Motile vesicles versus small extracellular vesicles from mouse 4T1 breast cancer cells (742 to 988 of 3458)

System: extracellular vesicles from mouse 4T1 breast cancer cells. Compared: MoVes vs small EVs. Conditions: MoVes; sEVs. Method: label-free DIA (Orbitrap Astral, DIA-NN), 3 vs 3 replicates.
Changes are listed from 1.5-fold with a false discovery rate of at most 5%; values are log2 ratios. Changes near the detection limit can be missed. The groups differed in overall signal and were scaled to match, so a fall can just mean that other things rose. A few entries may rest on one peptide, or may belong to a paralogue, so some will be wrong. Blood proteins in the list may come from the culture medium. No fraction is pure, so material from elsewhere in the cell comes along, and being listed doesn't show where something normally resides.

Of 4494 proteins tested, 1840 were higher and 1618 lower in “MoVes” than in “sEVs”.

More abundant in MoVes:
- Taco1 – Translational activator of cytochrome c oxidase 1 [Q8K0Z7] | +5.5, 3/3 agree
- Ctsl – Procathepsin L [P06797] | +5.5, 3/3 agree
- Serpinh1 – Serpin H1 [P19324] | +5.5, 3/3 agree
- Ctsc – Dipeptidyl peptidase 1 [P97821] | +5.5, 3/3 agree
- Arsb – Arylsulfatase B [P50429] | +5.5, 3/3 agree
- Tmem258 – Dolichyl-diphosphooligosaccharide--protein glycosyltransferase subunit TMEM258 [P61166] | +5.5, 3/3 agree
- Ero1a – ERO1-like protein alpha [Q8R180] | +5.5, 3/3 agree
- Mrpl45 – Large ribosomal subunit protein mL45 [Q9D0Q7] | +5.5, 3/3 agree
- H6pd – GDH/6PGL endoplasmic bifunctional protein [Q8CFX1] | +5.5, 3/3 agree
- Minpp1 – Multiple inositol polyphosphate phosphatase 1 [Q9Z2L6] | +5.5, 3/3 agree
- Hsd17b4 – Peroxisomal multifunctional enzyme type 2 [P51660] | +5.5, 3/3 agree
- Sel1l – Protein sel-1 homolog 1 [Q9Z2G6] | +5.5, 3/3 agree
- Cnpy3 – Protein canopy homolog 3 [Q9DAU1] | +5.5, 3/3 agree
- Tefm – Transcription elongation factor, mitochondrial [Q5SSK3] | +5.5, 3/3 agree
- Cnpy4 – Protein canopy homolog 4 [Q8BQ47] | +5.5, 3/3 agree
- Atp5f1b – ATP synthase F(1) complex catalytic subunit beta, mitochondrial [P56480] | +5.5, 3/3 agree
- Gm2a – Ganglioside GM2 activator [Q60648] | +5.5, 3/3 agree
- Aga – N(4)-(beta-N-acetylglucosaminyl)-L-asparaginase [Q64191] | +5.5, 3/3 agree
- Hsp90b1 – Endoplasmin [P08113] | +5.4, 3/3 agree
- Nsdhl – Sterol-4-alpha-carboxylate 3-dehydrogenase, decarboxylating [Q9R1J0] | +5.4, 3/3 agree
- Suclg2 – Succinate--CoA ligase [GDP-forming] subunit beta, mitochondrial [Q9Z2I8] | +5.4, 3/3 agree
- Ndufa11 – NADH dehydrogenase [ubiquinone] 1 alpha subcomplex subunit 11 [Q9D8B4] | +5.4, 3/3 agree
- Emc7 – Endoplasmic reticulum membrane protein complex subunit 7 [Q9EP72] | +5.4, 3/3 agree
- Gusb – Beta-glucuronidase [P12265] | +5.4, 3/3 agree
- Dnajc3 – DnaJ homolog subfamily C member 3 [Q91YW3] | +5.4, 3/3 agree
- Elovl7 – Very long chain fatty acid elongase 7 [Q9D2Y9] | +5.4, 3/3 agree
- Lonp1 – Lon protease homolog, mitochondrial [Q8CGK3] | +5.4, 3/3 agree
- Pccb – Propionyl-CoA carboxylase beta chain, mitochondrial [Q99MN9] | +5.4, 3/3 agree
- Pdf – Peptide deformylase, mitochondrial [S4R2K0] | +5.4, 3/3 agree
- Plbd2 – Putative phospholipase B-like 2 [Q3TCN2] | +5.3, 3/3 agree
- Agps – Alkyldihydroxyacetonephosphate synthase, peroxisomal [Q8C0I1] | +5.3, 3/3 agree
- L2hgdh – L-2-hydroxyglutarate dehydrogenase, mitochondrial [Q91YP0] | +5.3, 3/3 agree
- Mtx2 – Metaxin-2 [O88441] | +5.3, 3/3 agree
- Mogs – Mannosyl-oligosaccharide glucosidase [Q80UM7] | +5.3, 3/3 agree
- Clptm1 – Putative lipid scramblase CLPTM1 [Q8VBZ3] | +5.3, 3/3 agree
- Uqcc1 – Ubiquinol-cytochrome c reductase complex assembly factor 1 [Q9CWU6] | +5.3, 3/3 agree
- Acox3 – Peroxisomal acyl-coenzyme A oxidase 3 [Q9EPL9] | +5.3, 2/2 agree
- Coq7 – NADPH-dependent 3-demethoxyubiquinone 3-hydroxylase, mitochondrial [P97478] | +5.3, 3/3 agree
- Dhrs7b – Dehydrogenase/reductase SDR family member 7B [Q99J47] | +5.3, 3/3 agree
- Ebp – 3-beta-hydroxysteroid-Delta(8),Delta(7)-isomerase [P70245] | +5.3, 3/3 agree
- Poglut3 – Protein O-glucosyltransferase 3 [G5E897] | +5.3, 3/3 agree
- Zmpste24 – CAAX prenyl protease 1 homolog [Q80W54] | +5.3, 3/3 agree
- Acot2 – Acyl-coenzyme A thioesterase 2, mitochondrial [Q9QYR9] | +5.3, 3/3 agree
- Pdha1 – Pyruvate dehydrogenase E1 component subunit alpha, somatic form, mitochondrial [P35486] | +5.3, 3/3 agree
- Sumf1 – Formylglycine-generating enzyme [Q8R0F3] | +5.3, 3/3 agree
- Dars2 – Aspartate--tRNA ligase, mitochondrial [Q8BIP0] | +5.3, 3/3 agree
- Aifm1 – Apoptosis-inducing factor 1, mitochondrial [Q9Z0X1] | +5.3, 3/3 agree
- Siae – Sialate O-acetylesterase [P70665] | +5.2, 3/3 agree
- Shmt2 – Serine hydroxymethyltransferase, mitochondrial [Q9CZN7] | +5.2, 3/3 agree
- Ptcd2 – Pentatricopeptide repeat-containing protein 2, mitochondrial [Q8R3K3] | +5.2, 3/3 agree
- Slc25a13 – Electrogenic aspartate/glutamate antiporter SLC25A13, mitochondrial [Q9QXX4] | +5.2, 3/3 agree
- Eogt – EGF domain-specific O-linked N-acetylglucosamine transferase [Q8BYW9] | +5.2, 3/3 agree
- Trmt10c – tRNA methyltransferase 10 homolog C [Q3UFY8] | +5.2, 3/3 agree
- Canx – Calnexin [P35564] | +5.2, 3/3 agree
- Idh3a – Isocitrate dehydrogenase [NAD] subunit alpha, mitochondrial [Q9D6R2] | +5.2, 3/3 agree
- Aldh18a1 – Delta-1-pyrroline-5-carboxylate synthase [Q9Z110] | +5.2, 3/3 agree
- Sec11c – Signal peptidase complex catalytic subunit SEC11C [Q9D8V7] | +5.2, 3/3 agree
- Pla2g15 – Lysosomal phospholipase A and acyltransferase [Q8VEB4] | +5.2, 3/3 agree
- Mcat – Malonyl-CoA-acyl carrier protein transacylase, mitochondrial [Q8R3F5] | +5.2, 3/3 agree
- Msmo1 – Methylsterol monooxygenase 1 [Q9CRA4] | +5.2, 3/3 agree
- Mtch1 – Mitochondrial carrier homolog 1 [Q791T5] | +5.2, 3/3 agree
- Asph – Aspartyl/asparaginyl beta-hydroxylase [Q8BSY0] | +5.2, 3/3 agree
- Ostc – Oligosaccharyltransferase complex subunit OSTC [Q78XF5] | +5.2, 3/3 agree
- Acp5 – Tartrate-resistant acid phosphatase type 5 [Q05117] | +5.2, 3/3 agree
- Atp5f1c – ATP synthase F(1) complex subunit gamma, mitochondrial [Q91VR2] | +5.2, 3/3 agree
- Pdhb – Pyruvate dehydrogenase E1 component subunit beta, mitochondrial [Q9D051] | +5.2, 3/3 agree
- Tmem231 – Transmembrane protein 231 [Q3U284] | +5.2, 3/3 agree
- Galns – N-acetylgalactosamine-6-sulfatase [Q571E4] | +5.1, 3/3 agree
- Chrnb1 – Acetylcholine receptor subunit beta [P09690] | +5.1, 3/3 agree
- Ssr4 – Translocon-associated protein subunit delta [Q62186] | +5.1, 3/3 agree
- Mrps2 – Small ribosomal subunit protein uS2m [Q924T2] | +5.1, 3/3 agree
- Ostm1 – Osteopetrosis-associated transmembrane protein 1 [Q8BGT0] | +5.1, 3/3 agree
- Dnajb12 – DnaJ homolog subfamily B member 12 [Q9QYI4] | +5.1, 3/3 agree
- Fdxr – NADPH:adrenodoxin oxidoreductase, mitochondrial [Q61578] | +5.1, 3/3 agree
- Pdhx – Pyruvate dehydrogenase protein X component, mitochondrial [Q8BKZ9] | +5.1, 3/3 agree
- Lemd2 – LEM domain-containing protein 2 [Q6DVA0] | +5.1, 3/3 agree
- Alg3 – Dol-P-Man:Man(5)GlcNAc(2)-PP-Dol alpha-1,3-mannosyltransferase [Q8K2A8] | +5.1, 3/3 agree
- Plch1 – 1-phosphatidylinositol 4,5-bisphosphate phosphodiesterase eta-1 [Q4KWH5] | +5.1, 3/3 agree
- Pigs – GPI-anchor transamidase component PIGS [Q6PD26] | +5.1, 3/3 agree
- Cat – Catalase [P24270] | +5.1, 3/3 agree
- Edem3 – ER degradation-enhancing alpha-mannosidase-like protein 3 [Q2HXL6] | +5.1, 3/3 agree
- Malsu1 – Mitochondrial assembly of ribosomal large subunit protein 1 [Q9CWV0] | +5.1, 3/3 agree
- Tmx4 – Thioredoxin-related transmembrane protein 4 [Q8C0L0] | +5.1, 3/3 agree
- Slc25a33 – Solute carrier family 25 member 33 [Q3TZX3] | +5.0, 3/3 agree
- Sigmar1 – Sigma non-opioid intracellular receptor 1 [O55242] | +5.0, 3/3 agree
- Slc35b1 – Solute carrier family 35 member B1 [P97858] | +5.0, 3/3 agree
- Naxe – NAD(P)H-hydrate epimerase [Q8K4Z3] | +5.0, 3/3 agree
- Atp5me – ATP synthase F(0) complex subunit e, mitochondrial [Q06185] | +5.0, 3/3 agree
- Cyp51a1 – Lanosterol 14-alpha demethylase [Q8K0C4] | +5.0, 3/3 agree
- Vsig10 – V-set and immunoglobulin domain-containing protein 10 [D3YX43] | +5.0, 3/3 agree
- Lrpap1 – Alpha-2-macroglobulin receptor-associated protein [P55302] | +5.0, 3/3 agree
- Pigk – GPI-anchor transamidase [Q9CXY9] | +5.0, 3/3 agree
- Gpx8 – Probable glutathione peroxidase 8 [Q9D7B7] | +5.0, 3/3 agree
- Fam3c – Protein FAM3C [Q91VU0] | +5.0, 3/3 agree
- Nagpa – N-acetylglucosamine-1-phosphodiester alpha-N-acetylglucosaminidase [Q8BJ48] | +5.0, 3/3 agree
- Hccs – Holocytochrome c-type synthase [P53702] | +5.0, 3/3 agree
- Ppt1 – Palmitoyl-protein thioesterase 1 [O88531] | +5.0, 3/3 agree
- Evc2 – Limbin [Q8K1G2] | +5.0, 3/3 agree
- Pcbd2 – Pterin-4-alpha-carbinolamine dehydratase 2 [Q9CZL5] | +5.0, 3/3 agree
- Yme1l1 – ATP-dependent zinc metalloprotease YME1L1 [O88967] | +5.0, 3/3 agree
- Dpagt1 – UDP-N-acetylglucosamine--dolichyl-phosphate N-acetylglucosaminephosphotransferase [P42867] | +4.9, 3/3 agree
- Gsr – Glutathione reductase, mitochondrial [P47791] | +4.9, 3/3 agree
- Diablo – Diablo IAP-binding mitochondrial protein [Q9JIQ3] | +4.9, 3/3 agree
- Mrrf – Ribosome-recycling factor, mitochondrial [Q9D6S7] | +4.9, 3/3 agree
- Mccc1 – Methylcrotonoyl-CoA carboxylase subunit alpha, mitochondrial [Q99MR8] | +4.9, 3/3 agree
- Angel2 – Protein angel homolog 2 [Q8K1C0] | +4.9, 3/3 agree
- Sec61g – Protein transport protein Sec61 subunit gamma [P60060] | +4.9, 3/3 agree
- Hm13 – Signal peptide peptidase [Q9D8V0] | +4.9, 3/3 agree
- Sec11a – Signal peptidase complex catalytic subunit SEC11A [Q9R0P6] | +4.9, 3/3 agree
- Fam162a – Protein FAM162A [Q9D6U8] | +4.9, 3/3 agree
- Sepsecs – O-phosphoseryl-tRNA(Sec) selenium transferase [Q6P6M7] | +4.9, 3/3 agree
- Sun2 – SUN domain-containing protein 2 [Q8BJS4] | +4.9, 3/3 agree
- Iscu – Iron-sulfur cluster assembly enzyme ISCU [Q9D7P6] | +4.9, 3/3 agree
- Gns – N-acetylglucosamine-6-sulfatase [Q8BFR4] | +4.9, 3/3 agree
- Spcs2 – Signal peptidase complex subunit 2 [Q9CYN2] | +4.9, 3/3 agree
- Mrpl4 – Large ribosomal subunit protein uL4m [Q9DCU6] | +4.9, 3/3 agree
- Spcs3 – Signal peptidase complex subunit 3 [Q6ZWQ7] | +4.9, 3/3 agree
- Pycr2 – Pyrroline-5-carboxylate reductase 2 [Q922Q4] | +4.9, 3/3 agree
- Clpp – ATP-dependent Clp protease proteolytic subunit, mitochondrial [O88696] | +4.9, 3/3 agree
- Afg3l1 – Mitochondrial inner membrane m-AAA protease component AFG3L1 [Q920A7] | +4.9, 3/3 agree
- Crebrf – CREB3 regulatory factor [Q8CDG5] | +4.9, 3/3 agree
- Spcs1 – Signal peptidase complex subunit 1 [Q9D958] | +4.9, 3/3 agree
- Nrm – Nurim [Q8VC65] | +4.9, 3/3 agree
- Pcyox1l – Prenylcysteine oxidase 1-like [Q8C7K6] | +4.9, 3/3 agree

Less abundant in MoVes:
- Hnrnpa3 – Heterogeneous nuclear ribonucleoprotein A3 [Q8BG05] | -2.9, 3/3 agree
- Tns4 – Tensin-4 [Q8BZ33] | -2.9, 3/3 agree
- Eif3a – Eukaryotic translation initiation factor 3 subunit A [P23116] | -2.9, 3/3 agree
- Uevld – Ubiquitin-conjugating enzyme E2 variant 3 [Q3U1V6] | -2.9, 3/3 agree
- Fbln1 – Fibulin-1 [Q08879] | -2.9, 3/3 agree
- Wdr43 – WD repeat-containing protein 43 [Q6ZQL4] | -2.9, 3/3 agree
- H3c2 – Histone H3.2 [P84228] | -2.9, 3/3 agree
- Psmc3 – 26S proteasome regulatory subunit 6A [O88685] | -2.9, 3/3 agree
- Rras – Ras-related protein R-Ras [P10833] | -2.9, 3/3 agree
- Lhfpl6 – LHFPL tetraspan subfamily member 6 protein [Q8BM86] | -2.9, 3/3 agree
- Prss23 – Serine protease 23 [Q9D6X6] | -2.9, 3/3 agree
- Wwp1 – NEDD4-like E3 ubiquitin-protein ligase WWP1 [Q8BZZ3] | -2.9, 3/3 agree
- Padi4 – Protein-arginine deiminase type-4 [Q9Z183] | -2.9, 3/3 agree
- Ehd1 – EH domain-containing protein 1 [Q9WVK4] | -2.9, 3/3 agree
- Mettl26 – Methyltransferase-like 26 [Q9DCS2] | -2.9, 2/2 agree
- Copb1 – Coatomer subunit beta [Q9JIF7] | -2.9, 3/3 agree
- Efnb2 – Ephrin-B2 [P52800] | -2.8, 3/3 agree
- Galk1 – Galactokinase [Q9R0N0] | -2.8, 3/3 agree
- Fgfbp1 – Fibroblast growth factor-binding protein 1 [O70514] | -2.8, 3/3 agree
- Ubtd2 – Ubiquitin domain-containing protein 2 [Q6PGH0] | -2.8, 3/3 agree
- Anapc5 – Anaphase-promoting complex subunit 5 [Q8BTZ4] | -2.8, 3/3 agree
- Gfpt1 – Glutamine--fructose-6-phosphate aminotransferase [isomerizing] 1 [P47856] | -2.8, 3/3 agree
- Xpo4 – Exportin-4 [Q9ESJ0] | -2.8, 3/3 agree
- Mcm3 – DNA replication licensing factor MCM3 [P25206] | -2.8, 3/3 agree
- Hcfc1 – Host cell factor 1 [Q61191] | -2.8, 3/3 agree
- Adam10 – Disintegrin and metalloproteinase domain-containing protein 10 [O35598] | -2.8, 3/3 agree
- Adk – Adenosine kinase [P55264] | -2.8, 3/3 agree
- Cbr1 – Carbonyl reductase [NADPH] 1 [P48758] | -2.8, 3/3 agree
- Tuba1c – Tubulin alpha-1C chain [P68373] | -2.8, 3/3 agree
- Cpsf6 – Cleavage and polyadenylation specificity factor subunit 6 [Q6NVF9] | -2.8, 2/2 agree
- Rhod – Rho-related GTP-binding protein RhoD [P97348] | -2.8, 3/3 agree
- Rrm1 – Ribonucleoside-diphosphate reductase large subunit [P07742] | -2.8, 3/3 agree
- Arl4c – ADP-ribosylation factor-like protein 4C [P61208] | -2.8, 3/3 agree
- Lims1 – LIM and senescent cell antigen-like-containing domain protein 1 [Q99JW4] | -2.8, 3/3 agree
- Ddi2 – Protein DDI1 homolog 2 [A2ADY9] | -2.8, 2/2 agree
- Dip2b – Disco-interacting protein 2 homolog B [Q3UH60] | -2.8, 3/3 agree
- Arhgef39 – Rho guanine nucleotide exchange factor 39 [Q66JY6] | -2.8, 3/3 agree
- Gpc1 – Glypican-1 [Q9QZF2] | -2.8, 3/3 agree
- Anapc4 – Anaphase-promoting complex subunit 4 [Q91W96] | -2.8, 2/2 agree
- Anxa7 – Annexin A7 [Q07076] | -2.8, 3/3 agree
- Mitd1 – MIT domain-containing protein 1 [Q8VDV8] | -2.8, 3/3 agree
- Maged1 – Melanoma-associated antigen D1 [Q9QYH6] | -2.8, 2/2 agree
- Smad3 – Mothers against decapentaplegic homolog 3 [Q8BUN5] | -2.8, 3/3 agree
- Umps – Uridine 5'-monophosphate synthase [P13439] | -2.8, 3/3 agree
- Q8C708 – Transmembrane protein C16orf54 homolog | -2.8, 2/2 agree
- Sh3kbp1 – SH3 domain-containing kinase-binding protein 1 [Q8R550] | -2.8, 3/3 agree
- Acaca – Acetyl-CoA carboxylase 1 [Q5SWU9] | -2.7, 3/3 agree
- Cpne8 – Copine-8 [Q9DC53] | -2.7, 3/3 agree
- Cand2 – Cullin-associated NEDD8-dissociated protein 2 [Q6ZQ73] | -2.7, 3/3 agree
- Aldh1b1 – Aldehyde dehydrogenase X, mitochondrial [Q9CZS1] | -2.7, 3/3 agree
- Ehd4 – EH domain-containing protein 4 [Q9EQP2] | -2.7, 3/3 agree
- Nmd3 – 60S ribosomal export protein NMD3 [Q99L48] | -2.7, 2/2 agree
- Ewsr1 – RNA-binding protein EWS [Q61545] | -2.7, 3/3 agree
- Sbds – Ribosome maturation protein SBDS [P70122] | -2.7, 3/3 agree
- Ppp4c – Serine/threonine-protein phosphatase 4 catalytic subunit [P97470] | -2.7, 3/3 agree
- Tns2 – Tensin-2 [Q8CGB6] | -2.7, 3/3 agree
- Npm3 – Nucleoplasmin-3 [Q9CPP0] | -2.7, 3/3 agree
- Usp9x – Ubiquitin carboxyl-terminal hydrolase 9X [P70398] | -2.7, 3/3 agree
- Gemin5 – Gem-associated protein 5 [Q8BX17] | -2.7, 3/3 agree
- Rap2a – Ras-related protein Rap-2a [Q80ZJ1] | -2.7, 3/3 agree
- Trim47 – E3 ubiquitin-protein ligase TRIM47 [Q8C0E3] | -2.7, 3/3 agree
- Ncbp1 – Nuclear cap-binding protein subunit 1 [Q3UYV9] | -2.7, 2/2 agree
- Ilk – Scaffold protein ILK [O55222] | -2.7, 3/3 agree
- Cnot9 – CCR4-NOT transcription complex subunit 9 [Q9JKY0] | -2.7, 2/2 agree
- Fasn – Fatty acid synthase [P19096] | -2.7, 3/3 agree
- Abce1 – ATP-binding cassette sub-family E member 1 [P61222] | -2.7, 3/3 agree
- Prps2 – Ribose-phosphate pyrophosphokinase 2 [Q9CS42] | -2.7, 2/2 agree
- Tomm34 – Mitochondrial import receptor subunit TOM34 [Q9CYG7] | -2.7, 3/3 agree
- Psmd6 – 26S proteasome non-ATPase regulatory subunit 6 [Q99JI4] | -2.7, 3/3 agree
- Ubb – Polyubiquitin-B [P0CG49] | -2.7, 2/2 agree
- Aimp2 – Aminoacyl tRNA synthase complex-interacting multifunctional protein 2 [Q8R010] | -2.7, 3/3 agree
- Aldh16a1 – Aldehyde dehydrogenase family 16 member A1 [Q571I9] | -2.7, 3/3 agree
- Rap2c – Ras-related protein Rap-2c [Q8BU31] | -2.7, 3/3 agree
- Rap1a – Ras-related protein Rap-1A [P62835] | -2.7, 3/3 agree
- Tmem54 – Transmembrane protein 54 [Q9D7S1] | -2.6, 3/3 agree
- Qars1 – Glutamine--tRNA ligase [Q8BML9] | -2.6, 3/3 agree
- Pkp4 – Plakophilin-4 [Q68FH0] | -2.6, 3/3 agree
- Sec23ip – SEC23-interacting protein [Q6NZC7] | -2.6, 3/3 agree
- Rpa3 – Replication protein A 14 kDa subunit [Q9CQ71] | -2.6, 2/2 agree
- Ssb – Lupus La protein homolog [P32067] | -2.6, 3/3 agree
- Pcbp1 – Poly(rC)-binding protein 1 [P60335] | -2.6, 3/3 agree
- Zyx – Zyxin [Q62523] | -2.6, 3/3 agree
- Dnaja1 – DnaJ homolog subfamily A member 1 [P63037] | -2.6, 3/3 agree
- Dnaja2 – DnaJ homolog subfamily A member 2 [Q9QYJ0] | -2.6, 3/3 agree
- Actr1a – Alpha-centractin [P61164] | -2.6, 3/3 agree
- Mapk3 – Mitogen-activated protein kinase 3 [Q63844] | -2.6, 3/3 agree
- Srp14 – Signal recognition particle 14 kDa protein [P16254] | -2.6, 3/3 agree
- Lypla2 – Acyl-protein thioesterase 2 [Q9WTL7] | -2.6, 2/2 agree
- Anxa4 – Annexin A4 [P97429] | -2.6, 3/3 agree
- Fam98a – Protein FAM98A [Q3TJZ6] | -2.6, 3/3 agree
- Xpo7 – Exportin-7 [Q9EPK7] | -2.6, 3/3 agree
- S100a4 – Protein S100-A4 [P07091] | -2.6, 3/3 agree
- Snrpa1 – U2 small nuclear ribonucleoprotein A' [P57784] | -2.6, 3/3 agree
- Arvcf – Splicing regulator ARVCF [P98203] | -2.6, 3/3 agree
- Pygb – Glycogen phosphorylase, brain form [Q8CI94] | -2.6, 3/3 agree
- Smc3 – Structural maintenance of chromosomes protein 3 [Q9CW03] | -2.6, 2/2 agree
- Rhog – Rho-related GTP-binding protein RhoG [P84096] | -2.6, 3/3 agree
- Tubb1 – Tubulin beta-1 chain [A2AQ07] | -2.6, 3/3 agree
- Scamp4 – Secretory carrier-associated membrane protein 4 [Q9JKV5] | -2.6, 3/3 agree
- Smc4 – Structural maintenance of chromosomes protein 4 [Q8CG47] | -2.6, 3/3 agree
- Capn7 – Calpain-7 [Q9R1S8] | -2.6, 3/3 agree
- Fam171a2 – Protein FAM171A2 [A2A699] | -2.6, 3/3 agree
- Eif3e – Eukaryotic translation initiation factor 3 subunit E [P60229] | -2.6, 3/3 agree
- Eif2b4 – Translation initiation factor eIF2B subunit delta [Q61749] | -2.5, 2/2 agree
- Igf2bp2 – Insulin-like growth factor 2 mRNA-binding protein 2 [Q5SF07] | -2.5, 3/3 agree
- Smc2 – Structural maintenance of chromosomes protein 2 [Q8CG48] | -2.5, 3/3 agree
- Vps4b – Vacuolar protein sorting-associated protein 4B [P46467] | -2.5, 3/3 agree
- Hgs – Hepatocyte growth factor-regulated tyrosine kinase substrate [Q99LI8] | -2.5, 3/3 agree
- Fam234a – Protein FAM234A [Q8C0Z1] | -2.5, 3/3 agree
- Orc3 – Origin recognition complex subunit 3 [Q9JK30] | -2.5, 2/2 agree
- Arih1 – E3 ubiquitin-protein ligase ARIH1 [Q9Z1K5] | -2.5, 3/3 agree
- Hnrnpd – Heterogeneous nuclear ribonucleoprotein D0 [Q60668] | -2.5, 3/3 agree
- Luc7l – Putative RNA-binding protein Luc7-like 1 [Q9CYI4] | -2.5, 2/2 agree
- Psmg2 – Proteasome assembly chaperone 2 [Q9EST4] | -2.5, 3/3 agree
- Rab34 – Ras-related protein Rab-34 [Q64008] | -2.5, 3/3 agree
- Actr1b – Beta-centractin [Q8R5C5] | -2.5, 2/2 agree
- Atxn2 – Ataxin-2 [O70305] | -2.5, 2/2 agree
- Rbbp4 – Histone-binding protein RBBP4 [Q60972] | -2.5, 3/3 agree
- Pak1ip1 – p21-activated protein kinase-interacting protein 1 [Q9DCE5] | -2.5, 3/3 agree
- Asns – Asparagine synthetase [glutamine-hydrolyzing] [Q61024] | -2.5, 3/3 agree
- Xpot – Exportin-T [Q9CRT8] | -2.5, 3/3 agree
- Khdrbs1 – KH domain-containing, RNA-binding, signal transduction-associated protein 1 [Q60749] | -2.5, 2/2 agree
- Snrpb – Small nuclear ribonucleoprotein-associated protein B [P27048] | -2.5, 3/3 agree